Protein phosphatase 3 catalytic subunit alpha (Ppp3ca) in Mus musculus (entries 1 to 211 of 422)

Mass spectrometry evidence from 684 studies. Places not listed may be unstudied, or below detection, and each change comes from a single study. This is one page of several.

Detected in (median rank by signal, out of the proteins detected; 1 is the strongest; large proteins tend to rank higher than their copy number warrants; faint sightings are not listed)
midbrain: #37 of 5100 (1 study)
striatum: #57 of 4700 (11 studies, middle half 48 to 72)
hippocampus: #72 of 4100 (49 studies, middle half 49 to 97)
corpus callosum: #84 of 5100 (2 studies, 72 to 97)
dentate gyrus: #75 of 3800 (2 studies, 51 to 99)
hippocampal neurons: #110 of 7300 (2 studies, 52 to 170)
caudate putamen: #49 of 1500 (1 study)
hippocampal CA pyramidal cell layer: #88 of 3800 (1 study)
medial prefrontal cortex: #72 of 2400 (1 study)
cerebral cortex: #100 of 4400 (16 studies, middle half 73 to 170)
hippocampal graft (Homo sapiens with Mus musculus): #140 of 7600 (1 study)
dentate gyrus granule cell layer: #98 of 3700 (1 study)
nucleus accumbens: #69 of 1700 (4 studies, 49 to 84)
motor cortex: #78 of 2100 (1 study)
frontal cortex: #120 of 4200 (3 studies, 81 to 120)
brain: #120 of 4400 (45 studies, middle half 82 to 160)
forebrain excitatory neurons: #130 of 4700 (1 study)
thalamus: #150 of 5200 (2 studies, 120 to 180)
cortex: #110 of 2500 (5 studies, 64 to 310)
hippocampal slice culture: #99 of 1800 (1 study)
cortico-hippocampal neurons: #160 of 3800 (1 study)
nucleus pulposus: #170 of 4300 (1 study)
cerebellum: #160 of 3500 (12 studies, middle half 140 to 170)
mixed forebrain culture: #170 of 3300 (1 study)
cultured hippocampal neurons: #200 of 4400 (1 study)
prefrontal cortex: #230 of 5600 (4 studies, 95 to 290)
olfactory bulb: #190 of 3600 (3 studies, 140 to 230)
hypothalamus: #200 of 3900 (9 studies, middle half 170 to 260)
ventral mesencephalon: #140 of 1500 (1 study)
brain interstitial fluid: #85 of 510 (1 study)
medial forebrain bundle: #150 of 1500 (1 study)
primary neurons: #280 of 5000 (2 studies, 270 to 280)
somatosensory cortex: #65 of 250 (1 study)
spinal cord: #250 of 3300 (6 studies, 120 to 330)
forebrain: #310 of 4700 (2 studies, 100 to 510)
adipose tissue: #390 of 6500 (1 study)
ventral tegmental area: #280 of 3200 (1 study)
Purkinje cells: #260 of 2600 (1 study)
brainstem: #370 of 5000 (2 studies, 350 to 390)
inhibitory forebrain neurons: #370 of 3800 (1 study)
rectus femoris muscle: #360 of 2700 (1 study)
circle of Willis: #440 of 4000 (1 study)
cortical neurons (Mus musculus with West Nile virus): #500 of 4800 (1 study)
bone marrow neutrophils: #470 of 4000 (3 studies, 460 to 830)
quadriceps muscle: #430 of 3100 (3 studies, 320 to 730)
sciatic nerve: #530 of 4500 (5 studies, 270 to 2000)
dorsal root ganglion: #660 of 6600 (2 studies)
spinal cord neural stem cells: #600 of 5400 (1 study)
peritoneal mast cells: #590 of 4700 (1 study)
B cells: #680 of 6000 (3 studies, 550 to 3000)
peritoneal macrophages: #740 of 6800 (1 study)
triceps brachii muscle: #420 of 2000 (1 study)
peritoneal exudate cells: #660 of 4700 (1 study)
saliva: #520 of 2700 (1 study)
spleen B cells: #810 of 5900 (2 studies, 720 to 910)
lung tumor: #790 of 5500 (1 study)
neural retina: #840 of 6200 (2 studies, 780 to 890)
cortical neurons: #760 of 4900 (9 studies, middle half 350 to 1100)
skeletal muscle: #630 of 3300 (15 studies, middle half 420 to 830)
synovial fluid cells: #630 of 3100 (1 study)
Hepa 1-6 cells: #880 of 6100 (2 studies, 710 to 1000)
embryonic cerebral cortex: #900 of 6200 (2 studies, 870 to 940)
tibialis anterior muscle: #510 of 1900 (4 studies, 430 to 540)
blood basophils: #710 of 3700 (1 study)
extensor digitorum longus muscle: #680 of 3400 (2 studies, 650 to 720)
retina: #780 of 4400 (13 studies, middle half 470 to 940)
lung: #890 of 5700 (19 studies, middle half 810 to 1300)
cerebral microvessels: #560 of 2300 (1 study)
thoracic aorta: #1100 of 7900 (1 study)
bEnd.3 cells: #870 of 5300 (2 studies, 800 to 940)
stomach: #1000 of 7700 (3 studies, 980 to 1500)
tenocytes: #950 of 6200 (1 study)
mast cells: #990 of 6600 (1 study)
NIH-3T3 cells: #840 of 4600 (8 studies, middle half 810 to 1100)
large intestine: #1100 of 7300 (1 study)
muscle: #600 of 2200 (2 studies, 520 to 670)
skin: #920 of 5100 (2 studies, 780 to 1100)
activated B cells: #1200 of 7800 (2 studies, 1100 to 1200)
gastrocnemius muscle: #680 of 2700 (7 studies, 310 to 1300)
gonadal adipose tissue: #1000 of 6400 (1 study)
blood myeloid cells: #1000 of 6000 (1 study)
LM3 cells: #1000 of 5800 (1 study)
hepatoma cells: #1300 of 8600 (1 study)
NSC-34 cells: #1100 of 6300 (1 study)
cortical astrocytes: #1100 of 6500 (1 study)
paw skin: #1200 of 6900 (2 studies, 1100 to 1200)
spinal cord macrophages: #1300 of 8400 (1 study)
bone marrow inflammatory monocytes: #1200 of 6700 (1 study)
bone marrow: #1100 of 6200 (3 studies, 930 to 1300)
C2C12 myotubes: #880 of 3700 (4 studies, 140 to 2400)
gonadal white adipocytes: #1300 of 7600 (1 study)
MutuDC cells: #1200 of 6400 (1 study)
calvaria: #990 of 4600 (1 study)
C2C12 cells: #1100 of 6100 (2 studies, 1000 to 1300)
alveolar type 2 cells: #900 of 3700 (1 study)
spinal cord stem cell cultures: #1100 of 4900 (1 study)
ear dermis: #680 of 2000 (1 study)
neural stem cells: #970 of 4000 (3 studies, 730 to 1600)
kidney glomerulus: #1400 of 8800 (1 study)
subcutaneous white adipose tissue: #1200 of 6100 (3 studies, 1000 to 2000)
back skin dermis: #680 of 1900 (1 study)
pancreas: #1300 of 7000 (3 studies, 600 to 1700)
Neuro-2a cells: #1100 of 5200 (2 studies, 950 to 1300)
subcutaneous adipose tissue: #1200 of 6200 (2 studies, 1000 to 1400)
lung neutrophils: #1000 of 4000 (2 studies, 590 to 1400)
kidney medullary cells: #1000 of 4200 (1 study)
immortalized bone marrow-derived macrophages: #1200 of 5100 (3 studies, 970 to 2000)
marginal zone B cells: #1100 of 4900 (1 study)
splenic marginal zone B cells: #1100 of 4900 (1 study)
microglia: #1300 of 6000 (9 studies, middle half 390 to 1300)
blood progenitor cells: #1500 of 8300 (1 study)
spleen: #1400 of 7000 (10 studies, middle half 1200 to 1600)
cultured microglia: #1400 of 7000 (1 study)
mammary tumor cells: #880 of 2800 (2 studies, 840 to 920)
left ventricle: #1200 of 4800 (5 studies, 870 to 1600)
Paneth cells (Mus musculus with Salmonella enterica): #1200 of 4600 (1 study)
AML cells: #1300 of 5600 (1 study)
muscle stem cells: #1300 of 5900 (2 studies, 1100 to 1500)
leukemia stem cells: #1400 of 6100 (2 studies, 1100 to 1700)
Paneth cells: #1200 of 4600 (1 study)
bone marrow monocytes: #1100 of 4100 (1 study)
cortical cultures: #1100 of 4200 (1 study)
LLC cells: #1300 of 5500 (1 study)
diaphragm: #1400 of 6100 (1 study)
pancreatic cancer organoids: #1300 of 5100 (1 study)
lens fiber cells: #870 of 2300 (1 study)
macrophages: #1300 of 5500 (2 studies, 1100 to 1600)
distal colon: #1400 of 6000 (1 study)
preosteoclasts: #1400 of 5600 (1 study)
Hoxb8-derived neutrophils: #1100 of 3900 (1 study)
femur: #1400 of 6200 (1 study)
fibroblasts: #1500 of 6400 (2 studies)
pancreatic cancer cells: #1600 of 7100 (1 study)
pelvis: #1500 of 6100 (1 study)
cortical GFP-negative cells: #1200 of 3900 (2 studies, 870 to 1500)
cortical cultures (Mus musculus with Human alphaherpesvirus 1): #1200 of 4100 (1 study)
liver endothelial cells: #1200 of 4100 (1 study)
neuroblastoma tumor: #1700 of 8200 (2 studies, 990 to 2500)
glomerular endothelial cells: #1200 of 4000 (1 study)
bone marrow-derived macrophages: #1300 of 4300 (12 studies, middle half 1000 to 1600)
Ba/F3 cells: #1400 of 4900 (3 studies, 860 to 1400)
visceral adipose tissue: #1600 of 6300 (2 studies, 1500 to 1600)
heart: #1300 of 4200 (25 studies, middle half 1100 to 1700)
soleus muscle: #1200 of 3500 (6 studies, 510 to 1600)
EpH4 cells: #850 of 1800 (1 study)
right atrium: #1500 of 5500 (2 studies, 1100 to 1800)
forearm bone: #1600 of 6400 (1 study)
proximal colon: #1600 of 5900 (1 study)
lung adenocarcinoma cells: #1500 of 5500 (1 study)
flexor digitorum brevis muscle: #820 of 1700 (1 study)
splenic red pulp macrophages: #1600 of 6400 (1 study)
ML-1 cells: #1700 of 7000 (1 study)
prostate: #1100 of 3100 (2 studies)
skeletal muscle fibers: #720 of 1200 (2 studies, 220 to 1200)
tendon: #1200 of 3600 (1 study)
TtT/GF cells: #920 of 2000 (1 study)
BMA3.1A7 cells: #1600 of 5500 (1 study)
right ventricle: #1500 of 4900 (3 studies, 910 to 1700)
Pfa1 cells: #1300 of 4100 (1 study)
MH22a cells: #1700 of 6300 (1 study)
ileum: #1700 of 6100 (1 study)
left atrium: #1500 of 5300 (2 studies, 1300 to 1800)
lung fibroblasts: #1800 of 7100 (1 study)
C2C12 myoblasts: #880 of 1700 (1 study)
monocytic MDSCs: #920 of 1900 (1 study)
intestine: #1700 of 6000 (4 studies, 970 to 2000)
heart infarct border zone: #1200 of 2900 (1 study)
neocortex: #1600 of 5100 (1 study)
bone marrow-derived macrophages (Mus musculus with Mycobacterium avium): #1000 of 2100 (1 study)
liver sinusoidal endothelial cells: #1800 of 6500 (1 study)
BV-2 cells: #1700 of 6100 (4 studies, 1600 to 3200)
dorsal root ganglion macrophages: #970 of 1900 (1 study)
immortalized macrophages: #1300 of 3400 (2 studies, 1200 to 1400)
cardiac outflow tract: #1800 of 6200 (1 study)
embryonic fibroblasts: #1800 of 5900 (20 studies, middle half 1300 to 2400)
Hoxb8-derived macrophages: #1700 of 5100 (2 studies, 1400 to 1900)
ovary: #1900 of 6900 (2 studies, 1500 to 2400)
tail tendon: #1100 of 2300 (1 study)
E0771 cells: #1800 of 6000 (1 study)
CD8+ T cells: #1900 of 6700 (10 studies, middle half 1600 to 2800)
gastric epithelial cells: #1600 of 4400 (1 study)
glomerulus: #1500 of 4100 (4 studies, 1300 to 2600)
podocytes: #1800 of 5500 (2 studies, 1500 to 2000)
bone marrow pro/pre-B cells: #1500 of 4200 (1 study)
cardiac endothelial cells: #1100 of 2100 (1 study)
muscle-tendon junction: #1400 of 3400 (1 study)
colon: #1600 of 4400 (8 studies, middle half 1500 to 1900)
lung tumor-derived cells: #1000 of 1800 (1 study)
skin fibroblasts: #1800 of 5400 (1 study)
glomeruli: #2400 of 9700 (1 study)
osteoclasts: #1400 of 3400 (1 study)
J774A.1 cells: #1900 of 5900 (1 study)
MPC3 cells: #1200 of 2500 (1 study)
jejunum: #1800 of 5400 (3 studies, 1000 to 1900)
brain endothelial cells: #1600 of 4300 (5 studies, 680 to 1800)
astrocytes: #2100 of 6800 (2 studies, 840 to 3300)
cecum: #1600 of 4200 (1 study)
heart left ventricle: #1700 of 4600 (4 studies, 1600 to 2700)
neural progenitor cells: #1700 of 4600 (2 studies, 920 to 2600)
mIMCD-3 cells: #1800 of 5100 (2 studies, 830 to 2800)
small intestine: #2000 of 6000 (2 studies, 1200 to 2800)
spermatogonia: #2200 of 7300 (1 study)
IMG microglial cells: #2300 of 7700 (2 studies, 2100 to 2500)
γδT17 cells: #2000 of 6100 (1 study)
lymph node fibroblastic reticular cells: #1400 of 2800 (1 study)
aorta: #1800 of 4400 (3 studies, 1500 to 2300)
iKras PDAC cells: #1900 of 5100 (1 study)
brown adipose tissue: #1800 of 4700 (8 studies, middle half 1500 to 2000)
hematopoietic progenitor cells: #2200 of 6600 (1 study)
forepaw: #1600 of 3500 (1 study)
thymus: #2400 of 7900 (2 studies, 1800 to 3100)